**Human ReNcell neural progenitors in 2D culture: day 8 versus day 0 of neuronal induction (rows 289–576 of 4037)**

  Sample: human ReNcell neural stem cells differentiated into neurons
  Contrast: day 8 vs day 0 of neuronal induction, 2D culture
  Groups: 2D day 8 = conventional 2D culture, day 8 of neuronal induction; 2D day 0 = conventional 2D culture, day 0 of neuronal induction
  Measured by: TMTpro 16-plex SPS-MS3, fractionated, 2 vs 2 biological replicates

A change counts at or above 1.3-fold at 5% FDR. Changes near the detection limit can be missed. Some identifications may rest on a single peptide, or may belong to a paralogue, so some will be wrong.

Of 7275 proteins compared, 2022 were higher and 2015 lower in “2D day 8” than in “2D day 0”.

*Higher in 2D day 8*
Gene	Description	Fold	Replicates agreeing
SIAE	Sialate O-acetylesterase	4.2x	2/2
DDAH1	N(G),N(G)-dimethylarginine dimethylaminohydrolase 1	4.2x	2/2
CA14	Carbonic anhydrase 14	4.2x	2/2
CA8	Carbonic anhydrase-related protein	4.2x	2/2
QPRT	Nicotinate-nucleotide pyrophosphorylase [carboxylating]	4.2x	2/2
TPP1	Tripeptidyl-peptidase 1	4.2x	2/2
F3	Tissue factor	4.2x	2/2
FZD2	Frizzled-2	4.2x	2/2
RUFY3	Protein RUFY3	4.1x	2/2
CRLF1	Cytokine receptor-like factor 1	4.1x	2/2
DNAJB2	DnaJ homolog subfamily B member 2	4.1x	2/2
CDC42EP4	Cdc42 effector protein 4	4.1x	2/2
PAG1	Phosphoprotein associated with glycosphingolipid-enriched microdomains 1	4.1x	2/2
CERS1	Ceramide synthase 1	4.1x	2/2
CRYL1	Lambda-crystallin homolog	4.1x	2/2
DDAH2	Putative hydrolase DDAH2	4.1x	2/2
ARMH4	Armadillo-like helical domain-containing protein 4	4.1x	2/2
SLC44A2	Choline transporter-like protein 2	4x	2/2
LRRC4B	Leucine-rich repeat-containing protein 4B	4x	2/2
MCF2L	Guanine nucleotide exchange factor DBS	4x	2/2
ARHGEF10L	Rho guanine nucleotide exchange factor 10-like protein	4x	2/2
CRMP1	Dihydropyrimidinase-related protein 1	4x	2/2
GDI1	Rab GDP dissociation inhibitor alpha	4x	2/2
BAIAP3	BAI1-associated protein 3	4x	2/2
CTBS	Di-N-acetylchitobiase	4x	2/2
FBLL1	RNA 2'-O-methyltransferase FBLL1	4x	2/2
PJA1	E3 ubiquitin-protein ligase Praja-1	4x	2/2
VLDLR	Very low-density lipoprotein receptor	4x	2/2
ACSBG1	Long-chain-fatty-acid--CoA ligase ACSBG1	4x	2/2
PRUNE2	Protein prune homolog 2	3.9x	2/2
MAP1LC3B	Microtubule-associated protein 1 light chain 3 beta	3.9x	2/2
GDPD1	Lysophospholipase D GDPD1	3.9x	2/2
CROT	Peroxisomal carnitine O-octanoyltransferase	3.9x	2/2
MAP2	Microtubule-associated protein 2	3.9x	2/2
NKX2-2	Homeobox protein Nkx-2.2	3.9x	2/2
PCSK1N	ProSAAS	3.9x	2/2
RFTN1	Raftlin	3.9x	2/2
CTNND2	Catenin delta-2	3.9x	2/2
NCALD	Neurocalcin-delta	3.9x	2/2
RAB6B	Ras-related protein Rab-6B	3.9x	2/2
GLB1L	Beta-galactosidase-1-like protein	3.9x	2/2
ARSA	Arylsulfatase A	3.9x	2/2
ALDOB	Fructose-bisphosphate aldolase B	3.9x	2/2
WWC1	Protein KIBRA	3.8x	2/2
OGFRL1	Opioid growth factor receptor-like protein 1	3.8x	2/2
RAB30	Ras-related protein Rab-30	3.8x	2/2
MAOA	Amine oxidase [flavin-containing] A	3.8x	2/2
MOXD1	DBH-like monooxygenase protein 1	3.8x	2/2
ALDH4A1	Delta-1-pyrroline-5-carboxylate dehydrogenase, mitochondrial	3.8x	2/2
HECA	Headcase protein homolog	3.8x	2/2
TAOK3	Serine/threonine-protein kinase TAO3	3.8x	2/2
VWA5A	von Willebrand factor A domain-containing protein 5A	3.8x	2/2
LRP1	Prolow-density lipoprotein receptor-related protein 1	3.7x	2/2
FN3K	Fructosamine-3-kinase	3.7x	2/2
IFIT1	Antiviral innate immune response effector IFIT1	3.7x	2/2
DCLK2	Serine/threonine-protein kinase DCLK2	3.7x	2/2
SIRT2	NAD-dependent protein deacetylase sirtuin-2	3.7x	2/2
SRR	Serine racemase	3.7x	2/2
CRISPLD1	Cysteine-rich secretory protein LCCL domain-containing 1	3.7x	2/2
KBTBD11	Kelch repeat and BTB domain-containing protein 11	3.7x	2/2
ALCAM	CD166 antigen	3.7x	2/2
IGSF8	Immunoglobulin superfamily member 8	3.7x	2/2
AGPAT3	1-acyl-sn-glycerol-3-phosphate acyltransferase gamma	3.7x	2/2
MAP1LC3A	Microtubule-associated protein 1 light chain 3 alpha	3.7x	2/2
NCOA6	Nuclear receptor coactivator 6	3.6x	2/2
ALDH5A1	Succinate-semialdehyde dehydrogenase, mitochondrial	3.6x	2/2
BBS5	BBSome complex member BBS5	3.6x	2/2
PLXNB1	Plexin-B1	3.6x	2/2
RAP2A	Ras-related protein Rap-2a	3.6x	2/2
ALDH2	Aldehyde dehydrogenase, mitochondrial	3.6x	2/2
FGD3	FYVE, RhoGEF and PH domain-containing protein 3	3.6x	2/2
PLPP1	Phospholipid phosphatase 1	3.6x	2/2
TTYH1	Protein tweety homolog 1	3.6x	2/2
LHPP	Phospholysine phosphohistidine inorganic pyrophosphate phosphatase	3.6x	2/2
GGT1	Glutathione hydrolase 1 proenzyme	3.6x	2/2
PYROXD2	Pyridine nucleotide-disulfide oxidoreductase domain-containing protein 2	3.6x	2/2
GRID1	Glutamate receptor ionotropic, delta-1	3.6x	2/2
UBA7	Ubiquitin-like modifier-activating enzyme 7	3.5x	2/2
GLIPR2	Golgi-associated plant pathogenesis-related protein 1	3.5x	2/2
BLVRB	Flavin reductase (NADPH)	3.5x	2/2
KCTD21	BTB/POZ domain-containing protein KCTD21	3.5x	2/2
SELENBP1	Methanethiol oxidase	3.5x	2/2
PLXNA3	Plexin-A3	3.4x	2/2
PRKG1	cGMP-dependent protein kinase 1	3.4x	2/2
CP	Ceruloplasmin	3.4x	2/2
SLIT1	Slit homolog 1 protein	3.4x	2/2
NBEA	Neurobeachin	3.4x	2/2
SNTB1	Beta-1-syntrophin	3.4x	2/2
CDS2	Phosphatidate cytidylyltransferase 2	3.4x	2/2
HTRA1	Serine protease HTRA1	3.4x	2/2
DNALI1	Axonemal dynein light intermediate polypeptide 1	3.4x	2/2
SH3BGRL	Adapter SH3BGRL	3.4x	2/2
TUBB4A	Tubulin beta-4A chain	3.4x	2/2
GALC	Galactocerebrosidase	3.4x	2/2
GCA	Grancalcin	3.4x	2/2
BMPR1B	Bone morphogenetic protein receptor type-1B	3.4x	2/2
EEF1A2	Elongation factor 1-alpha 2	3.4x	2/2
TMOD2	Tropomodulin-2	3.4x	2/2
ZSCAN18	Zinc finger and SCAN domain-containing protein 18	3.4x	2/2
NAXD	ATP-dependent (S)-NAD(P)H-hydrate dehydratase	3.4x	2/2
DTNA	Dystrobrevin alpha	3.4x	2/2
IQGAP2	Ras GTPase-activating-like protein IQGAP2	3.4x	2/2
PLPP3	Phospholipid phosphatase 3	3.4x	2/2
GPM6B	Neuronal membrane glycoprotein M6-b	3.4x	2/2
WNT5A	Protein Wnt-5a	3.4x	2/2
MOB3B	MOB kinase activator 3B	3.4x	2/2
CELSR2	Cadherin EGF LAG seven-pass G-type receptor 2	3.3x	2/2
SORCS2	VPS10 domain-containing receptor SorCS2	3.3x	2/2
LLGL1	Lethal(2) giant larvae protein homolog 1	3.3x	2/2
SYTL2	Synaptotagmin-like protein 2	3.3x	2/2
RHBDF1	Inactive rhomboid protein 1	3.3x	2/2
GPC1	Glypican-1	3.3x	2/2
ATAT1	Alpha-tubulin N-acetyltransferase 1	3.3x	2/2
FAM167A	Protein FAM167A	3.3x	2/2
CD99	CD99 antigen	3.3x	2/2
CDKN1B	Cyclin-dependent kinase inhibitor 1B	3.3x	2/2
ALDH1A1	Aldehyde dehydrogenase 1A1	3.3x	2/2
PRR36	Proline-rich protein 36	3.3x	2/2
DHRS3	Short-chain dehydrogenase/reductase 3	3.3x	2/2
REEP6	Receptor expression-enhancing protein 6	3.3x	2/2
TMCC3	Transmembrane and coiled-coil domain protein 3	3.3x	2/2
RTN3	Reticulon-3	3.3x	2/2
SDSL	Serine dehydratase-like	3.3x	2/2
EVI5L	EVI5-like protein	3.3x	2/2
NCAM1	Neural cell adhesion molecule 1	3.3x	2/2
HS6ST1	Heparan-sulfate 6-O-sulfotransferase 1	3.3x	2/2
SLC16A2	Monocarboxylate transporter 8	3.3x	2/2
CPE	Carboxypeptidase E	3.3x	2/2
FAM169A	Soluble lamin-associated protein of 75 kDa	3.2x	2/2
ADD1	Alpha-adducin	3.2x	2/2
ACOT8	Acyl-coenzyme A thioesterase 8	3.2x	2/2
PXYLP1	2-phosphoxylose phosphatase 1	3.2x	2/2
GAB1	GRB2-associated-binding protein 1	3.2x	2/2
IGDCC4	Immunoglobulin superfamily DCC subclass member 4	3.2x	2/2
OPTN	Optineurin	3.2x	2/2
AK1	Adenylate kinase isoenzyme 1	3.2x	2/2
TTYH2	Protein tweety homolog 2	3.2x	2/2
CNTN2	Contactin-2	3.2x	2/2
GPR37L1	G-protein coupled receptor 37-like 1	3.2x	2/2
PLP1	Myelin proteolipid protein	3.2x	2/2
ABLIM1	Actin-binding LIM protein 1	3.2x	2/2
NAGA	Alpha-N-acetylgalactosaminidase	3.2x	2/2
MYH7	Myosin-7	3.2x	2/2
ZDHHC4	Palmitoyltransferase ZDHHC4	3.2x	2/2

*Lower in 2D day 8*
Gene	Name	Fold	Replicates agreeing
FEN1	Flap endonuclease 1	3.5x	2/2
SPP1	Osteopontin	3.4x	2/2
TFRC	Transferrin receptor protein 1	3.4x	2/2
POLD1	DNA polymerase delta catalytic subunit	3.4x	2/2
CMSS1	Protein CMSS1	3.4x	2/2
NOC4L	Nucleolar complex protein 4 homolog	3.4x	2/2
AMD1	S-adenosylmethionine decarboxylase proenzyme	3.4x	2/2
ANK1	Ankyrin-1	3.4x	2/2
IFITM2	Interferon-induced transmembrane protein 2	3.4x	2/2
CHD1	Chromodomain-helicase-DNA-binding protein 1	3.4x	2/2
RFC2	Replication factor C subunit 2	3.3x	2/2
JPT1	Jupiter microtubule associated homolog 1	3.3x	2/2
FASTKD2	FAST kinase domain-containing protein 2, mitochondrial	3.3x	2/2
BUD23	18S rRNA (guanine-N(7))-methyltransferase	3.3x	2/2
MDC1	Mediator of DNA damage checkpoint protein 1	3.3x	2/2
MYL2	Myosin regulatory light chain 2, ventricular/cardiac muscle isoform	3.3x	2/2
DNAJC9	DnaJ homolog subfamily C member 9	3.3x	2/2
STK17A	Serine/threonine-protein kinase 17A	3.3x	2/2
CBFB	Core-binding factor subunit beta	3.3x	2/2
CIP2A	Protein CIP2A	3.3x	2/2
DDX21	Nucleolar RNA helicase 2	3.3x	2/2
TYMS	Thymidylate synthase	3.2x	2/2
TOE1	Target of EGR1 protein 1	3.2x	2/2
NOA1	Nitric oxide-associated protein 1	3.2x	2/2
CEMIP2	Cell surface hyaluronidase CEMIP2	3.2x	2/2
CDK5RAP1	Mitochondrial tRNA methylthiotransferase CDK5RAP1	3.2x	2/2
WDR4	tRNA (guanine-N(7)-)-methyltransferase non-catalytic subunit WDR4	3.2x	2/2
DNMT1	DNA (cytosine-5)-methyltransferase 1	3.2x	2/2
PRKAR1B	cAMP-dependent protein kinase type I-beta regulatory subunit	3.2x	2/2
POLE3	DNA polymerase epsilon subunit 3	3.2x	2/2
BCCIP	BRCA2 and CDKN1A-interacting protein	3.2x	2/2
MRTO4	mRNA turnover protein 4 homolog	3.2x	2/2
CENPF	Centromere protein F	3.2x	2/2
NOL12	Nucleolar protein 12	3.2x	2/2
RIF1	Telomere-associated protein RIF1	3.2x	2/2
ESF1	ESF1 homolog	3.1x	2/2
CDC42EP3	Cdc42 effector protein 3	3.1x	2/2
TACC3	Transforming acidic coiled-coil-containing protein 3	3.1x	2/2
PUS7	Pseudouridylate synthase 7 homolog	3.1x	2/2
TFB2M	Dimethyladenosine transferase 2, mitochondrial	3.1x	2/2
CDK2	Cyclin-dependent kinase 2	3.1x	2/2
UTP14A	U3 small nucleolar RNA-associated protein 14 homolog A	3.1x	2/2
DDX47	Probable ATP-dependent RNA helicase DDX47	3.1x	2/2
DIMT1	Dimethyladenosine transferase	3.1x	2/2
ADGRE5	Adhesion G protein-coupled receptor E5	3.1x	2/2
FBXL12	F-box/LRR-repeat protein 12	3.1x	2/2
NASP	Nuclear autoantigenic sperm protein	3.1x	2/2
POLR1G	DNA-directed RNA polymerase I subunit RPA34	3.1x	2/2
WDR74	WD repeat-containing protein 74	3.1x	2/2
EXOSC3	Exosome complex component RRP40	3.1x	2/2
DSCC1	Sister chromatid cohesion protein DCC1	3.1x	2/2
RNASEH2A	Ribonuclease H2 subunit A	3.1x	2/2
PNMA2	Paraneoplastic antigen Ma2	3x	2/2
SINHCAF	SIN3-HDAC complex-associated factor	3x	2/2
DPH1	2-(3-amino-3-carboxypropyl)histidine synthase subunit 1	3x	2/2
POLD2	DNA polymerase delta subunit 2	3x	2/2
COA4	Cytochrome c oxidase assembly factor 4 homolog, mitochondrial	3x	2/2
RRM1	Ribonucleoside-diphosphate reductase large subunit	3x	2/2
EXOSC6	Exosome complex component MTR3	3x	2/2
HPRT1	Hypoxanthine-guanine phosphoribosyltransferase	3x	2/2
SLC5A6	Sodium-dependent multivitamin transporter	3x	2/2
SAAL1	Protein SAAL1	3x	2/2
IMPDH1	Inosine-5'-monophosphate dehydrogenase 1	3x	2/2
UTP4	U3 small nucleolar RNA-associated protein 4 homolog	3x	2/2
PMS1	PMS1 protein homolog 1	3x	2/2
NLE1	Notchless protein homolog 1	3x	2/2
RB1	Retinoblastoma-associated protein	3x	2/2
UBAP2	Ubiquitin-associated protein 2	3x	2/2
ACSL4	Long-chain-fatty-acid--CoA ligase 4	2.9x	2/2
ERAL1	GTPase Era, mitochondrial	2.9x	2/2
EXOSC9	Exosome complex component RRP45	2.9x	2/2
EXOSC7	Exosome complex component RRP42	2.9x	2/2
TONSL	Tonsoku-like protein	2.9x	2/2
PAIP2	Polyadenylate-binding protein-interacting protein 2	2.9x	2/2
HIRIP3	HIRA-interacting protein 3	2.9x	2/2
FAM111B	Serine protease FAM111B	2.9x	2/2
PSTPIP2	Proline-serine-threonine phosphatase-interacting protein 2	2.9x	2/2
GRB10	Growth factor receptor-bound protein 10	2.9x	2/2
BOP1	Ribosome biogenesis protein BOP1	2.9x	2/2
SLC29A1	Equilibrative nucleoside transporter 1	2.9x	2/2
SDAD1	Protein SDA1 homolog	2.9x	2/2
SPOUT1	28S rRNA (uridine-N(3))-methyltransferase	2.9x	2/2
HAT1	Histone acetyltransferase type B catalytic subunit	2.9x	2/2
TGFB1	Transforming growth factor beta-1 proprotein	2.9x	2/2
WDR43	WD repeat-containing protein 43	2.9x	2/2
GADD45A	Growth arrest and DNA damage-inducible protein GADD45 alpha	2.9x	2/2
NOP16	Nucleolar protein 16	2.9x	2/2
EXOSC4	Exosome complex component RRP41	2.9x	2/2
RNASEH2B	Ribonuclease H2 subunit B	2.9x	2/2
CLUH	Clustered mitochondria protein homolog	2.9x	2/2
PSME4	Proteasome activator complex subunit 4	2.9x	2/2
TIMM8B	Mitochondrial import inner membrane translocase subunit Tim8 B	2.9x	2/2
ABT1	Activator of basal transcription 1	2.9x	2/2
RBFA	Putative ribosome-binding factor A, mitochondrial	2.8x	2/2
GNL3L	Guanine nucleotide-binding protein-like 3-like protein	2.8x	2/2
TRIP13	Pachytene checkpoint protein 2 homolog	2.8x	2/2
UTP25	U3 small nucleolar RNA-associated protein 25 homolog	2.8x	2/2
NPM3	Nucleoplasmin-3	2.8x	2/2
SBNO1	Protein strawberry notch homolog 1	2.8x	2/2
RAB34	Ras-related protein Rab-34	2.8x	2/2
OBI1	ORC ubiquitin ligase 1	2.8x	2/2
OR4K3	Olfactory receptor 4K3	2.8x	2/2
UTP18	U3 small nucleolar RNA-associated protein 18 homolog	2.8x	2/2
SUZ12	Polycomb protein SUZ12	2.8x	2/2
DNTTIP2	Deoxynucleotidyltransferase terminal-interacting protein 2	2.8x	2/2
TRMT6	tRNA (adenine(58)-N(1))-methyltransferase non-catalytic subunit TRM6	2.8x	2/2
ASNS	Asparagine synthetase [glutamine-hydrolyzing]	2.8x	2/2
FCF1	rRNA-processing protein FCF1 homolog	2.8x	2/2
UAP1	UDP-N-acetylhexosamine pyrophosphorylase	2.8x	2/2
HOMER2	Homer protein homolog 2	2.8x	2/2
MTHFD1L	Monofunctional C1-tetrahydrofolate synthase, mitochondrial	2.8x	2/2
RRP7A	Ribosomal RNA-processing protein 7 homolog A	2.8x	2/2
DPH2	2-(3-amino-3-carboxypropyl)histidine synthase subunit 2	2.8x	2/2
BRMS1	Breast cancer metastasis-suppressor 1	2.8x	2/2
GLB1L2	Beta-galactosidase-1-like protein 2	2.8x	2/2
NOCT	Nocturnin	2.8x	2/2
DHX34	Probable ATP-dependent RNA helicase DHX34	2.8x	2/2
GDF15	Growth/differentiation factor 15	2.8x	2/2
RFC4	Replication factor C subunit 4	2.8x	2/2
EXOSC8	Exosome complex component RRP43	2.8x	2/2
MYBBP1A	Myb-binding protein 1A	2.8x	2/2
LYAR	Cell growth-regulating nucleolar protein	2.8x	2/2
PLS1	Plastin-1	2.8x	2/2
NGDN	Neuroguidin	2.8x	2/2
CHAC2	Glutathione-specific gamma-glutamylcyclotransferase 2	2.7x	2/2
C1D	Nuclear nucleic acid-binding protein C1D	2.7x	2/2
DUS1L	tRNA-dihydrouridine(16/17) synthase [NAD(P)(+)]-like	2.7x	2/2
CRYBG1	Beta/gamma crystallin domain-containing protein 1	2.7x	2/2
FHOD1	FH1/FH2 domain-containing protein 1	2.7x	2/2
RFC5	Replication factor C subunit 5	2.7x	2/2
KIAA2012	Uncharacterized protein KIAA2012	2.7x	2/2
IMP3	U3 small nucleolar ribonucleoprotein protein IMP3	2.7x	2/2
NOP14	Nucleolar protein 14	2.7x	2/2
SEMA7A	Semaphorin-7A	2.7x	2/2
PTPN14	Tyrosine-protein phosphatase non-receptor type 14	2.7x	2/2
RAPGEF6	Rap guanine nucleotide exchange factor 6	2.7x	2/2
MAP3K4	Mitogen-activated protein kinase kinase kinase 4	2.7x	2/2
PUM3	Pumilio homolog 3	2.7x	2/2
ALKBH2	DNA oxidative demethylase ALKBH2	2.7x	2/2
ANPEP	Aminopeptidase N	2.7x	2/2
ZRANB3	DNA annealing helicase and endonuclease ZRANB3	2.7x	2/2
KNOP1	Lysine-rich nucleolar protein 1	2.7x	2/2
DDX39A	ATP-dependent RNA helicase DDX39A	2.7x	2/2
AKAP8	A-kinase anchor protein 8	2.7x	2/2